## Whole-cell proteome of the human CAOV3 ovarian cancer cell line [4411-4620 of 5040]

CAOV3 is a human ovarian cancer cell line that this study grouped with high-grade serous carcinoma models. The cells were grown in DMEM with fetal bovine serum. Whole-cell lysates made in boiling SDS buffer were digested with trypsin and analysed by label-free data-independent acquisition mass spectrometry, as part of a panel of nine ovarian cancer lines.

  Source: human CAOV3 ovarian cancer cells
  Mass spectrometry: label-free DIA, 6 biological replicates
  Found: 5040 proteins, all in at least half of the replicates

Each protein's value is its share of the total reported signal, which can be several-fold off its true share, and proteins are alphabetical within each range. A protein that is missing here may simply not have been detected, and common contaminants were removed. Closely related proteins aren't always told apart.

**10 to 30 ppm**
ANKMY2; ARID1A; ASF1B; CASP4; CHTOP; DPH2; HJURP; HPF1; LAMTOR2; MTMR14; NUDT1; NVL; PHF14; PITPNA; POLA2; PTPRS; RABEP1; RBBP6; RBM19; RBPJ; SLMAP; TBC1D17.
VPS33B; WASHC1/WASH6P; ZNF629.

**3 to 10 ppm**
ABCC4; ACSF3; AFG2A; AGO3/AGO2/AGO1; AHCYL2; AKR1C3; ALDH3A1; ANTXR1; ARB2A; ARFGEF2; ARHGAP12; ARIH2; ASAP1; ATG13; ATG4B; BMP2K; BOD1L1; BRD8; C1GALT1C1; C2orf49; CASP1; CCDC186; CCDC25; CCNH; CDCA5; CEP250; CETN2.
CHAF1B; CHD1; CHMP6; COBL; COL4A2; COMMD4; COMMD9; CRLF3; CSNK1E; CTSL; CUL7; DLG5; DLGAP5; DNAJC17; EIF1AD; ELP2; EMC8; EP400; EPHB3/EPHB4; FAM177A1; FBLN1; FBXO4; FCHO2; FNBP1; FNBP4; FNDC3B; FRMD8.
FZD2; GALNS; GALNT14; GAN; GGT7; GINS2; GMPR; GNB1L; GOLPH3L; GPC4; GSPT2; H1-1; HID1; HKDC1; HOMER3; IFRD1; IGFBP2; IMPACT; INTS9; ISCA1; ISCU; JUN; KIF20A; KRAS; LCMT2; LGMN; LONP2.
MACROD1; MAD1L1; MADD; MAK16; MANBA; MAU2; MBIP; MCM3AP; MED20; MICAL2; MINPP1; MOCS2; MPC2; MPG; MYCBP2; NAA40; NAB1; NAB2; NCOR2; NDC80; NDFIP2; NDUFB6; NEK7; NFATC2IP; NFIC; NGFR; NHERF2.
NRP1; OPTN; ORC4; OXR1; PARP12; PARS2; PDE6D; PEX5; PHLDA1; PIP4K2A; PLAAT3; PLIN2; POM121C; PPP2R1B; PRIM1; PRP4K; PSMB10; PTP4A1; PTPN13; PUM2; PWP1; QRSL1; RAB11FIP1; RAB24; RAB8B; RALBP1; RBM6.
REL; RFX1; RIF1; RTN1; SDF4; SDHAF2; SELENOO; SERPINE1; SERPINE2; SERPINF1; SETD7; SHCBP1; SMAP; SPC25; SPECC1; SRPK1; STK10; STK11IP; TAF8; TAPBPL; TBC1D2; TBC1D2B; TFCP2; TIMELESS; TM7SF3; TMEM209; TMEM223.
TOR1A; TOR4A; TRAFD1; TSPAN6; TTI1; TTK; TXN2; UBASH3A; UBL7; UBQLN4; UNC93B1; URB1; VPS8; VTI1B; WAC; WASHC4; WDR46; XYLT2; ZFAND1; ZGPAT; ZHX2; ZMYND8; ZNF512B.